## Proteome of human hi12 induced pluripotent stem cells grown alongside colon cancer cell lines (rows 1–397 of 7146)

The hi12 line is a human induced pluripotent stem cell line reprogrammed from foreskin fibroblasts with a non-integrating plasmid and maintained on laminin-521 in defined medium. Here its whole-cell proteome was measured by TMT-labelled, fractionated LC-MS/MS in a multiplex that also contained the RKO and HT-29 colon cancer lines.

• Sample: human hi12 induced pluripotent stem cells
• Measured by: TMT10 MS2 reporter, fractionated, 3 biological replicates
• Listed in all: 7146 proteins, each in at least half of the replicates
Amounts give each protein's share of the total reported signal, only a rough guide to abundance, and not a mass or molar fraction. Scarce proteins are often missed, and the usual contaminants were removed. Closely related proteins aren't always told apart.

1. VCL, Vinculin [4100 ppm]
2. FLNA, Filamin-A [3200 ppm]
3. MYH10, Myosin-10 [3200 ppm]
4. MACF1, Microtubule actin crosslinking factor 1 [2900 ppm]
5. DYNC1H1, Cytoplasmic dynein 1 heavy chain 1 [2800 ppm]
6. HSP90AB1, Heat shock protein HSP 90-beta [2700 ppm]
7. L1TD1, LINE-1 type transposase domain-containing protein 1 [2700 ppm]
8. MYH9, Myosin-9 [2600 ppm]
9. PRKDC, DNA-dependent protein kinase catalytic subunit [2500 ppm]
10. VIM, Vimentin [2500 ppm]
11. NES, Nestin [2400 ppm]
12. MKI67, Proliferation marker protein Ki-67 [2400 ppm]
13. HSPA8, Heat shock cognate 71 kDa protein [2400 ppm]
14. ACTB, Actin, cytoplasmic 1 [2300 ppm]
15. NCL, Nucleolin [2300 ppm]
16. FASN, Fatty acid synthase [2200 ppm]
17. RRBP1, Ribosome-binding protein 1 [2200 ppm]
18. SPTAN1, Spectrin alpha chain, non-erythrocytic 1 [2200 ppm]
19. SPTBN1, Spectrin beta chain, non-erythrocytic 1 [2100 ppm]
20. TPR, Nucleoprotein TPR [2000 ppm]
21. RANBP2, E3 SUMO-protein ligase RanBP2 [1900 ppm]
22. PLEC, Plectin [1800 ppm]
23. IGF2BP1, Insulin-like growth factor 2 mRNA-binding protein 1 [1800 ppm]
24. HNRNPM, Heterogeneous nuclear ribonucleoprotein M [1700 ppm]
25. TOP2A, DNA topoisomerase 2-alpha [1700 ppm]
26. MAP1B, Microtubule-associated protein 1B [1700 ppm]
27. HSPA5, Endoplasmic reticulum chaperone BiP [1600 ppm]
28. NUMA1, Nuclear mitotic apparatus protein 1 [1600 ppm]
29. EIF3A, Eukaryotic translation initiation factor 3 subunit A [1500 ppm]
30. NPM1, Nucleophosmin [1500 ppm]
31. EEF2, Elongation factor 2 [1500 ppm]
32. FLNB, Filamin-B [1500 ppm]
33. PARP1, Poly [ADP-ribose] polymerase 1 [1500 ppm]
34. IDH1, Isocitrate dehydrogenase [NADP] cytoplasmic [1500 ppm]
35. MDN1, Midasin [1500 ppm]
36. MAP4, Microtubule-associated protein 4 [1400 ppm]
37. ENO1, Alpha-enolase [1400 ppm]
38. CALD1, Caldesmon [1400 ppm]
39. HSPA4, Heat shock 70 kDa protein 4 [1400 ppm]
40. NASP, Nuclear autoantigenic sperm protein [1400 ppm]
41. AKAP12, A-kinase anchor protein 12 [1400 ppm]
42. GAPDH, Glyceraldehyde-3-phosphate dehydrogenase [1400 ppm]
43. DNMT3B, DNA (cytosine-5)-methyltransferase 3B [1300 ppm]
44. PRRC2C, Protein PRRC2C [1300 ppm]
45. HSPA9, Stress-70 protein, mitochondrial [1300 ppm]
46. LAMA5, Laminin subunit alpha-5 [1300 ppm]
47. DSP, Desmoplakin [1300 ppm]
48. TUBB4B, Tubulin beta-4B chain [1300 ppm]
49. LAMC1, Laminin subunit gamma-1 [1300 ppm]
50. CENPF, Centromere protein F [1300 ppm]
51. HNRNPU, Heterogeneous nuclear ribonucleoprotein U [1300 ppm]
52. PABPC1/PABPC3, Polyadenylate-binding protein 1 [1200 ppm]
53. MSH2, DNA mismatch repair protein Msh2 [1200 ppm]
54. SMC1A, Structural maintenance of chromosomes protein 1A [1200 ppm]
55. SMC3, Structural maintenance of chromosomes protein 3 [1200 ppm]
56. UGP2, UTP--glucose-1-phosphate uridylyltransferase [1200 ppm]
57. FLNC, Filamin-C [1200 ppm]
58. SMC2, Structural maintenance of chromosomes protein 2 [1200 ppm]
59. TLN1, Talin-1 [1200 ppm]
60. EEF1A1/EEF1A1P5, Elongation factor 1-alpha 1 [1200 ppm]
61. LAMB2, Laminin subunit beta-2 [1200 ppm]
62. ACLY, ATP-citrate synthase [1100 ppm]
63. MSN, Moesin [1100 ppm]
64. LMNB1, Lamin-B1 [1100 ppm]
65. SNRNP200, U5 small nuclear ribonucleoprotein 200 kDa helicase [1100 ppm]
66. H2BC12L/H2BC12, Histone H2B type F-S [1100 ppm]
67. CGN, Cingulin [1100 ppm]
68. SFPQ, Splicing factor, proline- and glutamine-rich [1100 ppm]
69. EPRS1, Bifunctional glutamate/proline--tRNA ligase [1100 ppm]
70. LARS1, Leucine--tRNA ligase, cytoplasmic [1100 ppm]
71. TAGLN, Transgelin [1100 ppm]
72. HSPD1, 60 kDa heat shock protein, mitochondrial [1100 ppm]
73. DDX5, Probable ATP-dependent RNA helicase DDX5 [1100 ppm]
74. EIF4G1, Eukaryotic translation initiation factor 4 gamma 1 [1100 ppm]
75. AARS1, Alanine--tRNA ligase, cytoplasmic [1100 ppm]
76. RIF1, Telomere-associated protein RIF1 [1100 ppm]
77. KTN1, Kinectin [1100 ppm]
78. ATP5F1A, ATP synthase F(1) complex subunit alpha, mitochondrial [1100 ppm]
79. TPM2, Tropomyosin beta chain [1100 ppm]
80. MCM3, DNA replication licensing factor MCM3 [1100 ppm]
81. CCT8, T-complex protein 1 subunit theta [1000 ppm]
82. STIP1, Stress-induced-phosphoprotein 1 [1000 ppm]
83. UBR4, E3 ubiquitin-protein ligase UBR4 [1000 ppm]
84. SSB, Lupus La protein [1000 ppm]
85. RBMX, RNA-binding motif protein, X chromosome [1000 ppm]
86. CCT5, T-complex protein 1 subunit epsilon [1000 ppm]
87. NLRP2, NACHT, LRR and PYD domains-containing protein 2 [1000 ppm]
88. SMARCA5, SWI/SNF-related matrix-associated actin-dependent regulator of chromatin subfamily A member 5 [1000 ppm]
89. SYNCRIP, Heterogeneous nuclear ribonucleoprotein Q [1000 ppm]
90. CKAP5, Cytoskeleton-associated protein 5 [1000 ppm]
91. ILF3, Interleukin enhancer-binding factor 3 [990 ppm]
92. PRPF8, Pre-mRNA-processing-splicing factor 8 [980 ppm]
93. CLTC, Clathrin heavy chain 1 [980 ppm]
94. HSP90AA1, Heat shock protein HSP 90-alpha [980 ppm]
95. PPIA, Peptidyl-prolyl cis-trans isomerase A [960 ppm]
96. ACTN4, Alpha-actinin-4 [960 ppm]
97. GOLGB1, Golgin subfamily B member 1 [960 ppm]
98. THRAP3, Thyroid hormone receptor-associated protein 3 [960 ppm]
99. PHGDH, D-3-phosphoglycerate dehydrogenase [960 ppm]
100. TRIM28, Transcription intermediary factor 1-beta [950 ppm]
101. IGF2R, Cation-independent mannose-6-phosphate receptor [950 ppm]
102. PDIA3, Protein disulfide-isomerase A3 [950 ppm]
103. RAD50, DNA repair protein RAD50 [950 ppm]
104. SMC4, Structural maintenance of chromosomes protein 4 [940 ppm]
105. GCN1, Stalled ribosome sensor GCN1 [920 ppm]
106. HK1, Hexokinase-1 [920 ppm]
107. RCC2, Protein RCC2 [920 ppm]
108. DST, Dystonin [920 ppm]
109. MATR3, Matrin-3 [920 ppm]
110. DDX21, Nucleolar RNA helicase 2 [920 ppm]
111. USO1, General vesicular transport factor p115 [920 ppm]
112. HNRNPA2B1, Heterogeneous nuclear ribonucleoproteins A2/B1 [910 ppm]
113. APOE, Apolipoprotein E [900 ppm]
114. TNKS1BP1, 182 kDa tankyrase-1-binding protein [900 ppm]
115. UTRN, Utrophin [880 ppm]
116. CHD4, Chromodomain-helicase-DNA-binding protein 4 [880 ppm]
117. ANXA6, Annexin A6 [880 ppm]
118. SND1, Staphylococcal nuclease domain-containing protein 1 [870 ppm]
119. HSP90B1, Endoplasmin [870 ppm]
120. DHX9, ATP-dependent RNA helicase A [860 ppm]
121. PSIP1, PC4 and SFRS1-interacting protein [860 ppm]
122. UCHL1, Ubiquitin carboxyl-terminal hydrolase isozyme L1 [860 ppm]
123. KIF5B, Kinesin-1 heavy chain [860 ppm]
124. ADAR, Double-stranded RNA-specific adenosine deaminase [850 ppm]
125. FSCN1, Fascin [850 ppm]
126. VCP, Transitional endoplasmic reticulum ATPase [850 ppm]
127. DPYSL2, Dihydropyrimidinase-related protein 2 [840 ppm]
128. DNMT1, DNA (cytosine-5)-methyltransferase 1 [840 ppm]
129. TKT, Transketolase [840 ppm]
130. KRT8, Keratin, type II cytoskeletal 8 [830 ppm]
131. AASS, Alpha-aminoadipic semialdehyde synthase, mitochondrial [830 ppm]
132. HUWE1, E3 ubiquitin-protein ligase HUWE1 [830 ppm]
133. HNRNPL, Heterogeneous nuclear ribonucleoprotein L [820 ppm]
134. HMGCS1, Hydroxymethylglutaryl-CoA synthase, cytoplasmic [820 ppm]
135. TUBA1A/TUBA3D/TUBA3C, Tubulin alpha-1A chain [820 ppm]
136. SMARCA4, SWI/SNF-related matrix-associated actin-dependent regulator of chromatin subfamily A member 4 [810 ppm]
137. IQGAP1, Ras GTPase-activating-like protein IQGAP1 [810 ppm]
138. MCM6, DNA replication licensing factor MCM6 [810 ppm]
139. PDCD11, Protein RRP5 homolog [800 ppm]
140. CAD, Multifunctional protein CAD [800 ppm]
141. NOLC1, Nucleolar and coiled-body phosphoprotein 1 [800 ppm]
142. ATIC, Bifunctional purine biosynthesis protein ATIC [800 ppm]
143. LRPPRC, Leucine-rich PPR motif-containing protein, mitochondrial [800 ppm]
144. SERPINH1, Serpin H1 [800 ppm]
145. ATP1A1, Sodium/potassium-transporting ATPase subunit alpha-1 [790 ppm]
146. GLG1, Golgi apparatus protein 1 [790 ppm]
147. SF3B1, Splicing factor 3B subunit 1 [790 ppm]
148. ACACA, Acetyl-CoA carboxylase 1 [790 ppm]
149. XRCC6, X-ray repair cross-complementing protein 6 [780 ppm]
150. CSDE1, Cold shock domain-containing protein E1 [780 ppm]
151. HDLBP, Vigilin [780 ppm]
152. CCT2, T-complex protein 1 subunit beta [770 ppm]
153. NONO, Non-POU domain-containing octamer-binding protein [770 ppm]
154. TCOF1, Treacle protein [770 ppm]
155. GTF3C1, General transcription factor 3C polypeptide 1 [770 ppm]
156. LUZP1, Leucine zipper protein 1 [770 ppm]
157. SAFB, Scaffold attachment factor B1 [760 ppm]
158. HNRNPA1/HNRNPA1L3/HNRNPA1L2, Heterogeneous nuclear ribonucleoprotein A1 [760 ppm]
159. PGD, 6-phosphogluconate dehydrogenase, decarboxylating [750 ppm]
160. MTHFD1, C-1-tetrahydrofolate synthase, cytoplasmic [750 ppm]
161. RPL3, Large ribosomal subunit protein uL3 [750 ppm]
162. PSAT1, Phosphoserine aminotransferase [750 ppm]
163. P4HB, Protein disulfide-isomerase [750 ppm]
164. RPS3A, Small ribosomal subunit protein eS1 [750 ppm]
165. ABCF1, ATP-binding cassette sub-family F member 1 [740 ppm]
166. DDX3X, ATP-dependent RNA helicase DDX3X [740 ppm]
167. DHX15, ATP-dependent RNA helicase DHX15 [740 ppm]
168. CCT3, T-complex protein 1 subunit gamma [740 ppm]
169. HYOU1, Hypoxia up-regulated protein 1 [730 ppm]
170. MAGED2, Melanoma-associated antigen D2 [730 ppm]
171. YWHAE, 14-3-3 protein epsilon [720 ppm]
172. IGF2BP3, Insulin-like growth factor 2 mRNA-binding protein 3 [720 ppm]
173. LMNB2, Lamin-B2 [720 ppm]
174. MSH6, DNA mismatch repair protein Msh6 [720 ppm]
175. CKAP4, Cytoskeleton-associated protein 4 [720 ppm]
176. TARS1, Threonine--tRNA ligase 1, cytoplasmic [720 ppm]
177. CGNL1, Cingulin-like protein 1 [720 ppm]
178. HNRNPK, Heterogeneous nuclear ribonucleoprotein K [710 ppm]
179. GMPS, GMP synthase [glutamine-hydrolyzing] [710 ppm]
180. DBN1, Drebrin [710 ppm]
181. USP9X, Ubiquitin carboxyl-terminal hydrolase 9X [710 ppm]
182. KHSRP, Far upstream element-binding protein 2 [710 ppm]
183. EIF4B, Eukaryotic translation initiation factor 4B [700 ppm]
184. EIF4A1, Eukaryotic initiation factor 4A-I [700 ppm]
185. CTNNA1, Catenin alpha-1 [700 ppm]
186. SUPT16H, FACT complex subunit SPT16 [700 ppm]
187. H3C1/H3-4, Histone H3.1 [700 ppm]
188. CCT4, T-complex protein 1 subunit delta [690 ppm]
189. PPP1R12A, Protein phosphatase 1 regulatory subunit 12A [690 ppm]
190. HNRNPD, Heterogeneous nuclear ribonucleoprotein D0 [690 ppm]
191. CAND1, Cullin-associated NEDD8-dissociated protein 1 [690 ppm]
192. UBTF, Nucleolar transcription factor 1 [690 ppm]
193. RTCB, RNA-splicing ligase RtcB homolog [690 ppm]
194. TPM3, Tropomyosin 3 [690 ppm]
195. TJP1, Tight junction protein 1 [690 ppm]
196. NLN, Neurolysin, mitochondrial [680 ppm]
197. PFAS, Phosphoribosylformylglycinamidine synthase [680 ppm]
198. LRP1, Prolow-density lipoprotein receptor-related protein 1 [680 ppm]
199. RPL5, Large ribosomal subunit protein uL18 [680 ppm]
200. KIF11, Kinesin-like protein KIF11 [680 ppm]
201. BAZ1B, Tyrosine-protein kinase BAZ1B [680 ppm]
202. GTF2I, General transcription factor II-I [680 ppm]
203. XRCC5, X-ray repair cross-complementing protein 5 [680 ppm]
204. DHX29, ATP-dependent RNA helicase DHX29 [680 ppm]
205. CCT7, T-complex protein 1 subunit eta [680 ppm]
206. BOD1L1, Biorientation of chromosomes in cell division protein 1-like 1 [680 ppm]
207. DDX17, Probable ATP-dependent RNA helicase DDX17 [680 ppm]
208. EZR, Ezrin [680 ppm]
209. RPL4, Large ribosomal subunit protein uL4 [680 ppm]
210. PKM, Pyruvate kinase PKM [670 ppm]
211. TCP1, T-complex protein 1 subunit alpha [670 ppm]
212. KIF1A, Kinesin-like protein KIF1A [670 ppm]
213. PAICS, Bifunctional phosphoribosylaminoimidazole carboxylase/phosphoribosylaminoimidazole succinocarboxamide synthetase [670 ppm]
214. IMMT, MICOS complex subunit MIC60 [660 ppm]
215. PDIA4, Protein disulfide-isomerase A4 [660 ppm]
216. DDX46, Probable ATP-dependent RNA helicase DDX46 [660 ppm]
217. ZNF638, Zinc finger protein 638 [660 ppm]
218. PRDX1, Peroxiredoxin-1 [660 ppm]
219. HDAC2, Histone deacetylase 2 [660 ppm]
220. YWHAZ, 14-3-3 protein zeta/delta [650 ppm]
221. PDCD6IP, Programmed cell death 6-interacting protein [650 ppm]
222. EPB41L2, Band 4.1-like protein 2 [650 ppm]
223. MCM2, DNA replication licensing factor MCM2 [650 ppm]
224. ALPL, Alkaline phosphatase, tissue-nonspecific isozyme [650 ppm]
225. CBS, Cystathionine beta-synthase [640 ppm]
226. HNRNPH1, Heterogeneous nuclear ribonucleoprotein H [640 ppm]
227. PDS5A, Sister chromatid cohesion protein PDS5 homolog A [640 ppm]
228. HNRNPA3, Heterogeneous nuclear ribonucleoprotein A3 [640 ppm]
229. DIAPH1, Protein diaphanous homolog 1 [640 ppm]
230. TBCA, Tubulin-specific chaperone A [640 ppm]
231. RARS1, Arginine--tRNA ligase, cytoplasmic [640 ppm]
232. DLGAP5, Disks large-associated protein 5 [640 ppm]
233. SPATS2L, SPATS2-like protein [640 ppm]
234. ACIN1, Apoptotic chromatin condensation inducer in the nucleus [640 ppm]
235. MCM7, DNA replication licensing factor MCM7 [640 ppm]
236. MCM4, DNA replication licensing factor MCM4 [630 ppm]
237. H2AX, Histone H2AX [630 ppm]
238. DPYSL3, Dihydropyrimidinase-related protein 3 [630 ppm]
239. SRRM2, Serine/arginine repetitive matrix protein 2 [630 ppm]
240. COPA, Coatomer subunit alpha [630 ppm]
241. TJP2, Tight junction protein 2 [630 ppm]
242. H1-5, Histone H1.5 [630 ppm]
243. AHCY, Adenosylhomocysteinase [630 ppm]
244. MTREX, Exosome RNA helicase MTR4 [620 ppm]
245. POLR2A, DNA-directed RNA polymerase II subunit RPB1 [620 ppm]
246. EEA1, Early endosome antigen 1 [620 ppm]
247. HECTD1, E3 ubiquitin-protein ligase HECTD1 [620 ppm]
248. USP7, Ubiquitin carboxyl-terminal hydrolase 7 [620 ppm]
249. CROCC, Rootletin [620 ppm]
250. RPS27A, Ubiquitin-ribosomal protein eS31 fusion protein [620 ppm]
251. TPM1, Tropomyosin 1 [620 ppm]
252. MIA3, Transport and Golgi organization protein 1 homolog [610 ppm]
253. XRN2, 5'-3' exoribonuclease 2 [610 ppm]
254. EIF5B, Eukaryotic translation initiation factor 5B [610 ppm]
255. CAP1, Adenylyl cyclase-associated protein 1 [610 ppm]
256. SMARCC1, SWI/SNF complex subunit SMARCC1 [610 ppm]
257. CALR, Calreticulin [610 ppm]
258. PPM1G, Protein phosphatase 1G [610 ppm]
259. CSE1L, Exportin-2 [610 ppm]
260. LARP1, La-related protein 1 [600 ppm]
261. YARS1, Tyrosine--tRNA ligase, cytoplasmic [600 ppm]
262. RNF20, E3 ubiquitin-protein ligase BRE1A [590 ppm]
263. CCT6A, T-complex protein 1 subunit zeta [590 ppm]
264. YWHAH, 14-3-3 protein eta [590 ppm]
265. WDHD1, WD repeat and HMG-box DNA-binding protein 1 [590 ppm]
266. TOP1, DNA topoisomerase 1 [590 ppm]
267. PRPF6, Pre-mRNA-processing factor 6 [590 ppm]
268. PLS3, Plastin-3 [590 ppm]
269. BPTF, Nucleosome-remodeling factor subunit BPTF [590 ppm]
270. HNRNPC, Heterogeneous nuclear ribonucleoprotein C [590 ppm]
271. RDX, Radixin [590 ppm]
272. SLTM, SAFB-like transcription modulator [590 ppm]
273. PA2G4, Proliferation-associated protein 2G4 [580 ppm]
274. ALDOA, Fructose-bisphosphate aldolase A [580 ppm]
275. PSMC3, 26S proteasome regulatory subunit 6A [580 ppm]
276. RUVBL2, RuvB-like 2 [580 ppm]
277. SEPTIN7, Septin-7 [580 ppm]
278. SYNE2, Nesprin-2 [580 ppm]
279. AFDN, Afadin [580 ppm]
280. CECR2, Chromatin remodeling regulator CECR2 [580 ppm]
281. IPO5, Importin-5 [580 ppm]
282. NUP153, Nuclear pore complex protein Nup153 [580 ppm]
283. FDFT1, Squalene synthase [580 ppm]
284. EIF3B, Eukaryotic translation initiation factor 3 subunit B [570 ppm]
285. DSG2, Desmoglein-2 [570 ppm]
286. ATP2A2, Sarcoplasmic/endoplasmic reticulum calcium ATPase 2 [570 ppm]
287. IMPDH2, Inosine-5'-monophosphate dehydrogenase 2 [570 ppm]
288. TOP2B, DNA topoisomerase 2-beta [570 ppm]
289. PGAM1, Phosphoglycerate mutase 1 [570 ppm]
290. CEP170, Centrosomal protein of 170 kDa [570 ppm]
291. MCM5, DNA replication licensing factor MCM5 [570 ppm]
292. CNN2, Calponin-2 [560 ppm]
293. SEPTIN9, Septin-9 [560 ppm]
294. SF3B2, Splicing factor 3B subunit 2 [560 ppm]
295. GART, Trifunctional purine biosynthetic protein adenosine-3 [550 ppm]
296. ATXN2L, Ataxin-2-like protein [550 ppm]
297. WDR1, WD repeat-containing protein 1 [540 ppm]
298. PNN, Pinin [540 ppm]
299. DIDO1, Death-inducer obliterator 1 [540 ppm]
300. CFL1, Cofilin-1 [540 ppm]
301. CCAR2, Cell cycle and apoptosis regulator protein 2 [540 ppm]
302. DDX1, ATP-dependent RNA helicase DDX1 [540 ppm]
303. PSMD1, 26S proteasome non-ATPase regulatory subunit 1 [540 ppm]
304. RPN1, Dolichyl-diphosphooligosaccharide--protein glycosyltransferase subunit 1 [540 ppm]
305. ECPAS, Proteasome adapter and scaffold protein ECM29 [530 ppm]
306. LIG1, DNA ligase 1 [530 ppm]
307. PSMD2, 26S proteasome non-ATPase regulatory subunit 2 [530 ppm]
308. STMN1, Stathmin [530 ppm]
309. ZMYND8, MYND-type zinc finger-containing chromatin reader ZMYND8 [530 ppm]
310. KPNB1, Importin subunit beta-1 [530 ppm]
311. DCTN1, Dynactin subunit 1 [530 ppm]
312. DARS1, Aspartate--tRNA ligase, cytoplasmic [530 ppm]
313. DNAJC7, DnaJ homolog subfamily C member 7 [530 ppm]
314. PCM1, Pericentriolar material 1 protein [530 ppm]
315. UBAP2L, Ubiquitin-associated protein 2-like [530 ppm]
316. NUP93, Nuclear pore complex protein Nup93 [530 ppm]
317. EIF3C, Eukaryotic translation initiation factor 3 subunit C [530 ppm]
318. MYO1B, Unconventional myosin-Ib [520 ppm]
319. LRRC47, Leucine-rich repeat-containing protein 47 [520 ppm]
320. ZMYM2, Zinc finger MYM-type protein 2 [520 ppm]
321. CANX, Calnexin [520 ppm]
322. CDC73, Parafibromin [520 ppm]
323. SON, Protein SON [520 ppm]
324. PLCB3, 1-phosphatidylinositol 4,5-bisphosphate phosphodiesterase beta-3 [520 ppm]
325. UBA1, Ubiquitin-like modifier-activating enzyme 1 [520 ppm]
326. TALDO1, Transaldolase [520 ppm]
327. EIF4G2, Eukaryotic translation initiation factor 4 gamma 2 [520 ppm]
328. HSPH1, Heat shock protein 105 kDa [520 ppm]
329. GEMIN5, Gem-associated protein 5 [520 ppm]
330. PSMD3, 26S proteasome non-ATPase regulatory subunit 3 [520 ppm]
331. PTK7, Inactive tyrosine-protein kinase 7 [510 ppm]
332. CIT, Citron Rho-interacting kinase [510 ppm]
333. HSD17B4, Peroxisomal multifunctional enzyme type 2 [510 ppm]
334. PFKP, ATP-dependent 6-phosphofructokinase, platelet type [510 ppm]
335. RPAP3, RNA polymerase II-associated protein 3 [510 ppm]
336. ZC3HAV1, Zinc finger CCCH-type containing, antiviral 1 [510 ppm]
337. MDH1, Malate dehydrogenase, cytoplasmic [510 ppm]
338. FUBP1, Far upstream element-binding protein 1 [510 ppm]
339. ACTN1, Alpha-actinin-1 [510 ppm]
340. UPF1, Regulator of nonsense transcripts 1 [510 ppm]
341. GDI2, Rab GDP dissociation inhibitor beta [510 ppm]
342. RPS4X, Small ribosomal subunit protein eS4, X isoform [510 ppm]
343. VARS1, Valine--tRNA ligase [510 ppm]
344. CNOT1, CCR4-NOT transcription complex subunit 1 [500 ppm]
345. ENAH, Protein enabled homolog [500 ppm]
346. EIF2S2, Eukaryotic translation initiation factor 2 subunit 2 [500 ppm]
347. JMJD1C, Probable JmjC domain-containing histone demethylation protein 2C [500 ppm]
348. PRRC2A, Protein PRRC2A [500 ppm]
349. HELLS, Lymphoid-specific helicase [500 ppm]
350. RPS16, Small ribosomal subunit protein uS9 [500 ppm]
351. EPPK1, Epiplakin [500 ppm]
352. RBM25, RNA-binding protein 25 [500 ppm]
353. DDX27, Probable ATP-dependent RNA helicase DDX27 [490 ppm]
354. TCERG1, Transcription elongation regulator 1 [490 ppm]
355. SRRT, Serrate RNA effector molecule homolog [490 ppm]
356. ROCK1, Rho-associated protein kinase 1 [490 ppm]
357. QARS1, Glutamine--tRNA ligase [490 ppm]
358. NAT10, RNA cytidine acetyltransferase [490 ppm]
359. EFTUD2, 116 kDa U5 small nuclear ribonucleoprotein component [490 ppm]
360. GOLGA4, Golgin subfamily A member 4 [490 ppm]
361. FKBP10, Peptidyl-prolyl cis-trans isomerase FKBP10 [490 ppm]
362. ROCK2, Rho-associated protein kinase 2 [490 ppm]
363. AP2B1, AP-2 complex subunit beta [490 ppm]
364. PPP2R1A, Serine/threonine-protein phosphatase 2A 65 kDa regulatory subunit A alpha isoform [490 ppm]
365. ITSN1, Intersectin-1 [490 ppm]
366. GCC2, GRIP and coiled-coil domain-containing protein 2 [490 ppm]
367. NIPBL, Nipped-B-like protein [480 ppm]
368. RPS6, Small ribosomal subunit protein eS6 [480 ppm]
369. VCAN, Versican core protein [480 ppm]
370. LIMA1, LIM domain and actin-binding protein 1 [480 ppm]
371. PGK1, Phosphoglycerate kinase 1 [480 ppm]
372. THOC2, THO complex subunit 2 [480 ppm]
373. ASCC3, Activating signal cointegrator 1 complex subunit 3 [480 ppm]
374. ATP5F1B, ATP synthase F(1) complex subunit beta, mitochondrial [480 ppm]
375. BUB1B, Mitotic checkpoint serine/threonine-protein kinase BUB1 beta [480 ppm]
376. H4C1, Histone H4 [470 ppm]
377. LDHB, L-lactate dehydrogenase B chain [470 ppm]
378. HIP1, Huntingtin-interacting protein 1 [470 ppm]
379. SRP72, Signal recognition particle subunit SRP72 [470 ppm]
380. CLASP1, CLIP-associating protein 1 [470 ppm]
381. PABPC4, Polyadenylate-binding protein 4 [470 ppm]
382. UNC45A, Protein unc-45 homolog A [470 ppm]
383. TOMM70, Mitochondrial import receptor subunit TOM70 [470 ppm]
384. ALDH7A1, Alpha-aminoadipic semialdehyde dehydrogenase [470 ppm]
385. SALL2, Sal-like protein 2 [470 ppm]
386. SERBP1, SERPINE1 mRNA-binding protein 1 [470 ppm]
387. ANKRD17, Ankyrin repeat domain-containing protein 17 [470 ppm]
388. ANXA2/ANXA2P2, Annexin A2 [470 ppm]
389. RPS10, Small ribosomal subunit protein eS10 [470 ppm]
390. NAA15, N-alpha-acetyltransferase 15, NatA auxiliary subunit [470 ppm]
391. USP14, Ubiquitin carboxyl-terminal hydrolase 14 [460 ppm]
392. RAI14, Ankycorbin [460 ppm]
393. TRIM71, E3 ubiquitin-protein ligase TRIM71 [460 ppm]
394. KIF4A, Chromosome-associated kinesin KIF4A [460 ppm]
395. PODXL, Podocalyxin [460 ppm]
396. PPIB, Peptidyl-prolyl cis-trans isomerase B [460 ppm]
397. ANLN, Anillin [460 ppm]

The pluripotency-associated proteins L1TD1 and DNMT3B are near the top, as are the laminin chains LAMA5 and LAMC1 and the fetal RNA-binding protein IGF2BP1. Proliferation markers such as MKI67 and TOP2A also rank high.